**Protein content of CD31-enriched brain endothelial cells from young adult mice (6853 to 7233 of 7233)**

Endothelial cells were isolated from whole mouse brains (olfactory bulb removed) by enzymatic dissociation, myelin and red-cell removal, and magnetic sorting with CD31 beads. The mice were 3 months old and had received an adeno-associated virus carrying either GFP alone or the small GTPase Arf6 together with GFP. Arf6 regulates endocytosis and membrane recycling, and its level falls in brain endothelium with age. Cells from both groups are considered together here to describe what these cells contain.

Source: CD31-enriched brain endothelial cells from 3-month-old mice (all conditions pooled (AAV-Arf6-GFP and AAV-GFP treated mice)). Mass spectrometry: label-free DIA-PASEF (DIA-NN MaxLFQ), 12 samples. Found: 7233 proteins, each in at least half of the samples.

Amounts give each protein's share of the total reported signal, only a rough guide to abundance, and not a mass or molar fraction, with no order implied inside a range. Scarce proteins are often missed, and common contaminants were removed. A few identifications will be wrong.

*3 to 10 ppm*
Gene	Protein id	Protein name
Ahsg	P29699	Alpha-2-HS-glycoprotein
Alcam	Q61490	CD166 antigen
Ankrd35	E9Q9D8	Ankyrin repeat domain 35
Ankrd52	Q8BTI7	Serine/threonine-protein phosphatase 6 regulatory ankyrin repeat subunit C
Ap4e1	Q80V94	AP-4 complex subunit epsilon-1
Arfgef3	Q3UGY8	Brefeldin A-inhibited guanine nucleotide-exchange protein 3
Arhgef10l/Arhgef10	A2AWP8	Rho guanine nucleotide exchange factor 10-like protein
Armc6	Q8BNU0	Armadillo repeat-containing protein 6
Asah2	Q9JHE3	Neutral ceramidase
Atad2b	E9Q166	ATPase family, AAA domain-containing 2B
Atg2a	Q6P4T0	Autophagy-related protein 2 homolog A
Atg2b	Q80XK6	Autophagy-related protein 2 homolog B
Atxn3	Q9CVD2	Ataxin-3
Bscl2	Q9Z2E9	Seipin
C1qb	P14106	Complement C1q subcomponent subunit B
Ca8	P28651	Carbonic anhydrase-related protein
Cacul1	Q8R0X2	CDK2-associated and cullin domain-containing protein 1
Camkk2	Q8C078	Calcium/calmodulin-dependent protein kinase kinase 2
Ccdc138	Q0VF22	Coiled-coil domain-containing protein 138
Ccdc28a	Q8CEI3	Coiled-coil domain-containing 28A
Ccdc85c	E9Q6B2	Coiled-coil domain-containing protein 85C
Cdk13	Q69ZA1	Cyclin-dependent kinase 13
Cep290	Q6A078	Centrosomal protein of 290 kDa
Chgb	P16014	Secretogranin-1
Clec2l	P0C7M9	C-type lectin domain family 2 member L
Coil	Q5SU73	Coilin
Col1a2	Q01149	Collagen alpha-2(I) chain
Col6a5	A6H584	Collagen alpha-5(VI) chain
Col9a3	A2ACT7	Collagen, type IX, alpha 3
Cox11	Q6P8I6	Cytochrome c oxidase assembly protein COX11, mitochondrial
Crebbp	P45481	Histone lysine acetyltransferase CREBBP
Ctdspl	P58465	CTD small phosphatase-like protein
Dcaf5	Q80T85	DDB1- and CUL4-associated factor 5
Dcdc2	Q5DU00	Doublecortin domain-containing protein 2
Diras1	Q91Z61	GTP-binding protein Di-Ras1
Dph2	Q9CR25	2-(3-amino-3-carboxypropyl)histidine synthase subunit 2
Dusp14	Q9JLY7	Dual specificity protein phosphatase 14
Dydc2	Q9D3X8	DPY30 domain-containing 2
Ecd	Q9CS74	Protein ecdysoneless homolog
Ehmt1	Q5DW34	Histone-lysine N-methyltransferase EHMT1
Elp6	Q8BK75	Elongator complex protein 6
Erbb2	P70424	Receptor tyrosine-protein kinase erbB-2
Ercc1	P07903	DNA excision repair protein ERCC-1
Erich1	E9PY43	Glutamate-rich 1
Fastkd5	Q7TMV3	FAST kinase domain-containing protein 5, mitochondrial
Fat2	Q5F226	Protocadherin Fat 2
Fbf1	A2A870	Fas-binding factor 1
Fbxo33	Q8VE08	F-box only protein 33
Fem1b	Q9Z2G0	Protein fem-1 homolog B
Fhl5	Q9WTX7	Four and a half LIM domains protein 5
Gas2l1	Q8JZP9	GAS2-like protein 1
Grb7	Q03160	Growth factor receptor-bound protein 7
Gtf2e1	Q9D0D5	General transcription factor IIE subunit 1
H2-M3	Q31093	Histocompatibility 2, M region locus 3
Haus6	Q6NV99	HAUS augmin-like complex, subunit 6
Heatr6	Q6P1G0	HEAT repeat-containing protein 6
Heca	Q3V1N5	Hdc homolog, cell cycle regulator
Il17rd	Q8JZL1	Interleukin-17 receptor D
Imp3	Q921Y2	U3 small nucleolar ribonucleoprotein protein IMP3
Ints15	Q8BGA7	Integrator complex subunit 15
Irf2	P23906	Interferon regulatory factor 2
Kat6a	Q8BZ21	Histone acetyltransferase KAT6A
Kbtbd7	G5E8C2	Kelch repeat and BTB (POZ) domain-containing 7
Kcnh2	O35219	Voltage-gated inwardly rectifying potassium channel KCNH2
Klhdc2	Q4G5Y1	Kelch domain-containing protein 2
Kmt2d	Q6PDK2	Histone-lysine N-methyltransferase 2D
Kxd1	Q80XH1	KxDL motif-containing protein 1
Lbh	Q9CX60	Protein LBH
Lpar6	Q8BMC0	Lysophosphatidic acid receptor 6
Lsamp	Q8BLK3	Limbic system-associated membrane protein
Ltbp4	Q8K4G1	Latent-transforming growth factor beta-binding protein 4
Mcrs1	Q99L90	Microspherule protein 1
Med16	Q6PGF3	Mediator of RNA polymerase II transcription subunit 16
Mpeg1	A1L314	Macrophage-expressed gene 1 protein
Mrpl48	Q8JZS9	Large ribosomal subunit protein mL48
Mtcl1	Q3UHU5	Microtubule cross-linking factor 1
Mtfr1	Q99MB2	Mitochondrial fission regulator 1
Myo19	Q5SV80	Unconventional myosin-XIX
N4bp1	Q6A037	NEDD4-binding protein 1
N4bp3	Q8C7U1	NEDD4-binding protein 3
Natd1	Q9DBW3	Protein NATD1
Ncoa6	Q9JL19	Nuclear receptor coactivator 6
Ncor1	Q60974	Nuclear receptor corepressor 1
Nifk	Q91VE6	MKI67 FHA domain-interacting nucleolar phosphoprotein
Nle1	Q8VEJ4	Notchless protein homolog 1
Nmd3	Q99L48	60S ribosomal export protein NMD3
Nol7	Q9D7Z3	U3 small nucleolar RNA-associated protein NOL7
Nop14	Q8R3N1	Nucleolar protein 14
Nos1ap	Q9D3A8	Carboxyl-terminal PDZ ligand of neuronal nitric oxide synthase protein
Nrxn1	Q9CS84	Neurexin-1
Nsun5	Q8K4F6	28S rRNA (cytosine-C(5))-methyltransferase
Nthl1	O35980	Endonuclease III-like protein 1
Odad1	Q3UX62	Outer dynein arm-docking complex subunit 1
Optn	Q8K3K8	Optineurin
Pcbd1	P61458	Pterin-4-alpha-carbinolamine dehydratase
Pex13	Q9D0K1	Peroxisomal membrane protein PEX13
Phospho2	Q9D9M5	Pyridoxal phosphate phosphatase PHOSPHO2
Pipox	Q9D826	Peroxisomal sarcosine oxidase
Polg2	Q9QZM2	DNA polymerase subunit gamma-2
Polr2j	O08740	DNA-directed RNA polymerase II subunit RPB11
Polr3e	Q9CZT4	DNA-directed RNA polymerase III subunit RPC5
Pomp	Q9CQT5	Proteasome maturation protein
Pou2f1	P25425	POU domain, class 2, transcription factor 1
Prdm16	A2A935	Histone-lysine N-methyltransferase PRDM16
Prkag2	Q91WG5	5'-AMP-activated protein kinase subunit gamma-2
Q9DAQ4	Q9DAQ4	Uncharacterized protein C2orf81 homolog
Rab36	Q8CAM5	Ras-related protein Rab-36
Rai1	Q61818	Retinoic acid-induced protein 1
Rap1gap	A2ALS5	Rap1 GTPase-activating protein 1
Rbck1	Q9WUB0	RanBP-type and C3HC4-type zinc finger-containing protein 1
Rcor3	Q6PGA0	REST corepressor 3
Retreg1	Q8VE91	Reticulophagy regulator 1
Rfc1	P35601	Replication factor C subunit 1
Rhbdf1	Q6PIX5	Inactive rhomboid protein 1
Rnaseh2b	Q80ZV0	Ribonuclease H2 subunit B
Rnf123	Q5XPI3	E3 ubiquitin-protein ligase RNF123
Ropn1l	Q9EQ00	Ropporin-1-like protein
Rrs1	Q9CYH6	Ribosome biogenesis regulatory protein homolog
Rxra	P28700	Retinoic acid receptor RXR-alpha
Slc15a2	Q9ES07	Solute carrier family 15 member 2
Slc25a44	Q8BGF9	Solute carrier family 25 member 44
Slc37a4	A0A1L1SUI3	Solute carrier family 37 (glucose-6-phosphate transporter), member 4
Slc47a1	Q8K0H1	Multidrug and toxin extrusion protein 1
Slc52a2	Q9D8F3	Solute carrier family 52, riboflavin transporter, member 2
Smg5	Q6ZPY2	Nonsense-mediated mRNA decay factor SMG5
Smpdl3b	P58242	Acid sphingomyelinase-like phosphodiesterase 3b
Sp2	Q9D2H6	Transcription factor Sp2
Spice1	Q8C804	Spindle and centriole-associated protein 1
Supt7l	Q9CZV5	STAGA complex 65 subunit gamma
Syk	P48025	Tyrosine-protein kinase SYK
Tacc2	Q9JJG0	Transforming acidic coiled-coil-containing protein 2
Tada3	Q8R0L9	Transcriptional adapter 3
Tbc1d19	Q8VDV7	TBC1 domain family, member 19
Tcp11	Q01755	T-complex protein 11
Thoc7	Q7TMY4	THO complex subunit 7 homolog
Tigd2	Q0VBL1	Tigger transposable element-derived protein 2
Tmed8	Q3UHI4	Protein TMED8
Tmem229a	B9EJI9	Transmembrane protein 229A
Tnr	Q8BYI9	Tenascin-R
Traf3ip1	Q149C2	TRAF3-interacting protein 1
Trim26	Q99PN3	Tripartite motif-containing protein 26
Ttc4	Q8R3H9	Tetratricopeptide repeat protein 4
Txlng	Q8BHN1	Gamma-taxilin
Tysnd1	Q9DBA6	Peroxisomal leader peptide-processing protease
Ubxn2a	Q99KJ0	UBX domain-containing protein 2A
Uhrf1bp1	B2KF50	UHRF1 (ICBP90)-binding protein 1
Uqcc5	Q8C1Q6	Ubiquinol-cytochrome c reductase complex assembly factor 5
Wdfy2	Q8BUB4	WD repeat and FYVE domain-containing protein 2
Wdr36	Q3TAQ9	WD repeat domain 36
Wwc1	Q5SXA9	Protein KIBRA
Zfand2b	Q91X58	AN1-type zinc finger protein 2B
Zmym2	Q9CU65	Zinc finger MYM-type protein 2
Zmym3	Q9JLM4	Zinc finger MYM-type protein 3
Znf24	Q91VN1	Zinc finger protein 24
Znf281	Q99LI5	Zinc finger protein 281
Znf687	Q9D2D7	Zinc finger protein 687
Znrd2	P56873	Protein ZNRD2

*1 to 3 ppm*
Symbol	Accession	Description
Aatf	Q9JKX4	Protein AATF
Abca3	Q8R420	Phospholipid-transporting ATPase ABCA3
Ackr3	P56485	Atypical chemokine receptor 3
Actr6	Q9D864	Actin-related protein 6
Adck2	Q6NSR3	Uncharacterized aarF domain-containing protein kinase 2
Adcy1	O88444	Adenylate cyclase type 1
Agt	P11859	Angiotensinogen
Aif1	O70200	Allograft inflammatory factor 1
Ak9	G3UYQ4	Adenylate kinase 9
Ankrd11	E9Q4F7	Ankyrin repeat domain-containing protein 11
Ankrd40	Q5SUE8	Ankyrin repeat domain-containing protein 40
Anks3	Q9CZK6	Ankyrin repeat and SAM domain-containing protein 3
Apba1/Apba2	B2RUJ5	Amyloid-beta A4 precursor protein-binding family A member 1
Arhgef10	Q8C033	Rho guanine nucleotide exchange factor 10
Arhgef3	Q91X46	Rho guanine nucleotide exchange factor 3
Arih2	Q9Z1K6	E3 ubiquitin-protein ligase ARIH2
Atg4c	Q811C2	Cysteine protease ATG4C
Bop1	P97452	Ribosome biogenesis protein BOP1
Brd8	Q8R3B7	Bromodomain-containing protein 8
C9orf72	Q6DFW0	Guanine nucleotide exchange factor C9orf72 homolog
Ccdc33	Q3ULW6	Coiled-coil domain-containing protein 33
Ccdc88a	Q5SNZ0	Girdin
Ccdc92	Q8VDN4	Coiled-coil domain-containing protein 92
Ccnd3	P30282	G1/S-specific cyclin-D3
Ccnh	Q61458	Cyclin-H
Ceacam2	Q925P2	Cell adhesion molecule CEACAM2
Cep83	Q9D5R3	Centrosomal protein of 83 kDa
Clk4	O35493	Dual specificity protein kinase CLK4
Cnep1r1	Q3UJ81	Nuclear envelope phosphatase-regulatory subunit 1
Cobl	Q5NBX1	Protein cordon-bleu
Cptp	Q8BS40	Ceramide-1-phosphate transfer protein
Crebrf	Q8CDG5	CREB3 regulatory factor
Cyp2f2	P33267	Cytochrome P450 2F2
Cys1	Q8R4T1	Cystin-1
Ddx10	Q80Y44	Probable ATP-dependent RNA helicase DDX10
Dennd2a	Q8C4S8	DENN domain-containing protein 2A
Dhtkd1	A2ATU0	2-oxoadipate dehydrogenase complex component E1
Dlg5	E9Q9R9	Disks large homolog 5
Dnaaf19	Q9D9P2	Dynein axonemal assembly factor 19
Dnah12	Q3V0Q1	Dynein axonemal heavy chain 12
Dnmbp	Q6TXD4	Dynamin-binding protein
Dock11	A2AF47	Dedicator of cytokinesis protein 11
Drc1	Q3USS3	Dynein regulatory complex protein 1
Dyrk1a	Q61214	Dual specificity tyrosine-phosphorylation-regulated kinase 1A
Efemp1	Q8BPB5	EGF-containing fibulin-like extracellular matrix protein 1
Eif4ebp1	Q60876	Eukaryotic translation initiation factor 4E-binding protein 1
Elane	Q3UP87	Neutrophil elastase
Elp5	Q99L85	Elongator complex protein 5
Epb42	P49222	Protein 4.2
Esr1	P19785	Estrogen receptor
Esrrg	P62509	Estrogen-related receptor gamma
Evc2	Q8K1G2	Limbin
Fam171a1	A2ATK9	Family with sequence similarity 171, member A1
Fbxl18	E9PYR1	F-box and leucine-rich repeat protein 18
Fbxl3	Q8C4V4	F-box/LRR-repeat protein 3
Ferry3	Q91YN0	FERRY endosomal RAB5 effector complex subunit 3
Fga	E9PV24	Fibrinogen alpha chain
Fgd2	Q8BY35	FYVE, RhoGEF and PH domain-containing protein 2
Fgfr1op2	Q9CRA9	FGFR1 oncogene partner 2 homolog
Filip1l	Q6P6L0	Filamin A-interacting protein 1-like
Garnl3	Q3V0G7	GTPase-activating Rap/Ran-GAP domain-like protein 3
Gjb6	P70689	Gap junction beta-6 protein
Glcci1	Q8K3I9	Glucocorticoid-induced transcript 1 protein
Gnl2	Q99LH1	Nucleolar GTP-binding protein 2
Gnptab	Q69ZN6	N-acetylglucosamine-1-phosphotransferase subunits alpha/beta
Gpatch1	Q9DBM1	G patch domain-containing protein 1
Gprc5c	Q8K3J9	G-protein coupled receptor family C group 5 member C
Gria1	P23818	Glutamate receptor 1
Grm1	P97772	Metabotropic glutamate receptor 1
Gtdc1	Q8BW56	tRNA-queuosine alpha-mannosyltransferase
Gtpbp6	Q3U6U5	Putative GTP-binding protein 6
Hat1	Q8BY71	Histone acetyltransferase type B catalytic subunit
Hebp1	Q9R257	Heme-binding protein 1
Hk3	Q3TRM8	Hexokinase-3
Hp	Q61646	Haptoglobin
Hrc	G5E8J6	Histidine-rich calcium-binding protein
Hyal2	O35632	Hyaluronidase-2
Ighmbp2	P40694	DNA-binding protein SMUBP-2
Ikbip	Q9DBZ1	Inhibitor of nuclear factor kappa-B kinase-interacting protein
Il16	O54824	Pro-interleukin-16
Immp2l	Q8BPT6	Mitochondrial inner membrane protease subunit 2
Iqce	Q6PCQ0	IQ domain-containing protein E
Iqub	Q8CDK3	IQ motif and ubiquitin-like domain-containing protein
Irs2	P81122	Insulin receptor substrate 2
Isg20l2	Q3U1G5	Interferon-stimulated 20 kDa exonuclease-like 2
Itgb1bp1	O35671	Integrin beta-1-binding protein 1
Itprip	Q3TNL8	Inositol 1,4,5-trisphosphate receptor-interacting protein
Jmjd1c	Q69ZK6	Probable JmjC domain-containing histone demethylation protein 2C
Kat8	Q9D1P2	Histone acetyltransferase KAT8
Kdm2b	Q6P1G2	Lysine-specific demethylase 2B
Kdm5b	Q80Y84	Lysine-specific demethylase 5B
Kics2	Q6P1I3	KICSTOR subunit 2
Kif6	E9PX57	Kinesin-like protein
Klhdc4	Q921I2	Kelch domain-containing protein 4
Kmt2b	O08550	Histone-lysine N-methyltransferase 2B
Krt19	P19001	Keratin, type I cytoskeletal 19
Lig1	P37913	DNA ligase 1
Lrp2	A2ARV4	Low-density lipoprotein receptor-related protein 2
Lrsam1	Q80ZI6	E3 ubiquitin-protein ligase LRSAM1
Lsg1	Q3UM18	Large subunit GTPase 1 homolog
Ltbp3	Q61810	Latent-transforming growth factor beta-binding protein 3
Mafk	Q61827	Transcription factor MafK
Magix	Q4KL35	PDZ domain-containing protein MAGIX
Malt1	Q2TBA3	Mucosa-associated lymphoid tissue lymphoma translocation protein 1 homolog
Max	P28574	Protein max
Mcoln1	Q99J21	Mucolipin-1
Mdm1	Q9D067	Nuclear protein MDM1
Med13	Q5SWW4	Mediator of RNA polymerase II transcription subunit 13
Mmp9	P41245	Matrix metalloproteinase-9
Mmrn2	A6H6E2	Multimerin-2
Mob3b	Q8VE04	MOB kinase activator 3B
Mpzl1	Q3TEW6	Myelin protein zero-like protein 1
Msl1	Q6PDM1	Male-specific lethal 1 homolog
Msl3	Q9WVG9	MSL complex subunit 3
Mtg2	A2AFK4	Mitochondrial ribosome-associated GTPase 2
Myo1g	Q5SUA5	Unconventional myosin-Ig
Mzt1	Q8BUR9	Mitotic-spindle organizing protein 1
Ncoa1	P70365	Nuclear receptor coactivator 1
Ncoa3	O09000	Nuclear receptor coactivator 3
Ndst2	P52850	Bifunctional heparan sulfate N-deacetylase/N-sulfotransferase 2
Neu4	Q8BZL1	Sialidase-4
Nsun6	Q7TS68	tRNA (cytosine(72)-C(5))-methyltransferase NSUN6
Ofd1	Q80Z25	Centriole and centriolar satellite protein OFD1
Pabir1	Q9DB52	P2R1A-PPP2R2A-interacting phosphatase regulator 1
Parvg	Q9ERD8	Gamma-parvin
Pcdha4	O88689	Protocadherin alpha-4
Pibf1	E9Q6K3	Progesterone immunomodulatory-binding factor 1
Pik3r6	Q3U6Q4	Phosphoinositide 3-kinase regulatory subunit 6
Pja1	O55176	E3 ubiquitin-protein ligase Praja-1
Pklr	P53657	Pyruvate kinase PKLR
Plcd4	Q8K3R3	1-phosphatidylinositol 4,5-bisphosphate phosphodiesterase delta-4
Plek2	Q9WV52	Pleckstrin-2
Plekhg1	A0A5F8MPP0	Pleckstrin homology domain-containing, family G (with RhoGef domain) member 1
Plekhm1	Q7TSI1	Pleckstrin homology domain-containing family M member 1
Plekho2	Q8K124	Pleckstrin homology domain-containing family O member 2
Plod2	Q9R0B9	Procollagen-lysine,2-oxoglutarate 5-dioxygenase 2
Polrmt	Q8BKF1	DNA-directed RNA polymerase, mitochondrial
Pot1b	H7BX60	Protection of telomeres protein 1
Ppm1k	Q8BXN7	Protein phosphatase Mn(2+)-dependent 1K
Ppp1r16b	Q8VHQ3	Protein phosphatase 1 regulatory inhibitor subunit 16B
Prex2	Q3LAC4	Phosphatidylinositol 3,4,5-trisphosphate-dependent Rac exchanger 2 protein
Prim2	P33610	DNA primase large subunit
Prkab2	Q6PAM0	5'-AMP-activated protein kinase subunit beta-2
Psme3ip1	Q91WE2	PSME3-interacting protein
Ptcd1	Q8C2E4	Pentatricopeptide repeat-containing protein 1, mitochondrial
Ptprn2	P80560	Receptor-type tyrosine-protein phosphatase N2
Pwwp4a	Q52KH6	PWWP domain-containing 4A
Qpctl	Q8BH73	Glutaminyl-peptide cyclotransferase-like protein
R3hdm1	E9Q9Q2	R3H domain-containing 1
Rab3il1	Q8VDV3	Guanine nucleotide exchange factor for Rab-3A
Rbl2	Q64700	Retinoblastoma-like protein 2
Rbm45	Q8BHN5	RNA-binding protein 45
Rnf113a2	Q14B01	Ring finger protein 113A2
Rnf25	Q9QZR0	E3 ubiquitin-protein ligase RNF25
Rpusd4	Q9CWX4	Pseudouridylate synthase RPUSD4, mitochondrial
Rsbn1	Q80T69	Lysine-specific demethylase 9
Rsph14	Q9D3W1	Radial spoke head 14 homolog
Rsrc1	Q9DBU6	Serine/Arginine-related protein 53
Rusc1	Q8BG26	AP-4 complex accessory subunit RUSC1
Samd8	Q9DA37	Sphingomyelin synthase-related protein 1
Scnm1	Q8K136	Sodium channel modifier 1
Serpina1a/Serpina1c	P07758	Alpha-1-antitrypsin 1-1
Sfxn4	Q925N1	Sideroflexin-4
Shroom3	Q9QXN0	Protein Shroom3
Sirt4	Q8R216	NAD-dependent protein lipoamidase sirtuin-4, mitochondrial
Slc24a2	Q8BUN9	Sodium/potassium/calcium exchanger 2
Slc26a11	Q80ZD3	Sodium-independent sulfate anion transporter
Slc35d1	A2AKQ0	Nucleotide sugar transporter SLC35D1
Slc9a9	Q8BZ00	Sodium/hydrogen exchanger 9
Slu7	Q8BHJ9	Pre-mRNA-splicing factor SLU7
Smc6	Q924W5	Structural maintenance of chromosomes protein 6
Smurf2	A2A5Z6	E3 ubiquitin-protein ligase SMURF2
Snx8	Q8CFD4	Sorting nexin-8
Spef2	Q8C9J3	Sperm flagellar protein 2
Spred3	Q6P6N5	Sprouty-related, EVH1 domain-containing protein 3
Spta1	P08032	Spectrin alpha chain, erythrocytic 1
Sulf1	Q8K007	Extracellular sulfatase Sulf-1
SWISS-PROT:P02676	CON104	
Taf11	Q99JX1	Transcription initiation factor TFIID subunit 11
Taf6l	Q8R2K4	TAF6-like RNA polymerase II p300/CBP-associated factor-associated factor 65 kDa subunit 6L
Tango6	Q8C3S2	Transport and Golgi organization protein 6 homolog
Tbc1d7	Q9D0K0	TBC1 domain family member 7
Tbxa2r	P30987	Thromboxane A2 receptor
Tceal1	Q921P9	Transcription elongation factor A protein-like 1
Tcf4/Tcf12	Q60722	Transcription factor 4
Tcp11l2	Q8K1H7	T-complex protein 11-like protein 2
Tdg	P56581	G/T mismatch-specific thymine DNA glycosylase
Tdp1	Q8BJ37	Tyrosyl-DNA phosphodiesterase 1
Tent4b	Q68ED3	Terminal nucleotidyltransferase 4B
Tfdp1	Q08639	Transcription factor Dp-1
Thap12	Q9CUX1	52 kDa repressor of the inhibitor of the protein kinase
Tlcd3b	Q7TNV1	Ceramide synthase
Tlk2	O55047	Serine/threonine-protein kinase tousled-like 2
Traf4	Q61382	TNF receptor-associated factor 4
Ttc21b	Q0HA38	Tetratricopeptide repeat protein 21B
Ttf2	Q5NC05	Transcription termination factor 2
Tubgcp6	G5E8P0	Gamma-tubulin complex component 6
Usb1	Q91W78	U6 snRNA phosphodiesterase 1
Vgf	Q0VGU4	Neurosecretory protein VGF
Wdr83	Q9DAJ4	WD repeat domain-containing protein 83
Wrn	O09053	Bifunctional 3'-5' exonuclease/ATP-dependent helicase WRN
Wwp1	Q8BZZ3	NEDD4-like E3 ubiquitin-protein ligase WWP1
Zbtb14	Q08376	Zinc finger and BTB domain-containing protein 14
Zfp362	B1ASA5	Zinc finger protein 362
Zfp62	Q8C827	Zinc finger protein 62
Zfyve26	Q5DU37	Zinc finger FYVE domain-containing protein 26
Znf280d	Q68FE8	Zinc finger protein 280D
Znf385a	Q8VD12	Zinc finger protein 385A
Znf740	Q6NZQ6	Zinc finger protein 740

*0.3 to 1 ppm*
Symbol	Accession	Protein name
Agap2	Q3UHD9	Arf-GAP with GTPase, ANK repeat and PH domain-containing protein 2
Ddx60	E9PZQ1	DExD/H box helicase 60
Dnajc25	A2ALW5	DnaJ homolog subfamily C member 25
Grm4	Q68EF4	Metabotropic glutamate receptor 4
Klf4	Q60793	Krueppel-like factor 4
Lsm7	Q9CQQ8	U6 snRNA-associated Sm-like protein LSm7
Map3k15	A2AQW0	Mitogen-activated protein kinase kinase kinase 15
Mfhas1	Q3V1N1	Malignant fibrous histiocytoma-amplified sequence 1 homolog
Mideas	E9Q2I4	Mitotic deacetylase-associated SANT domain protein
Numbl	O08919	Numb-like protein
Syt3	O35681	Synaptotagmin-3
Tmem267	Q8VDR5	Transmembrane protein 267
Ucp3	P56501	Putative mitochondrial transporter UCP3
Ulk1	O70405	Serine/threonine-protein kinase ULK1
Xpo6	Q924Z6	Exportin-6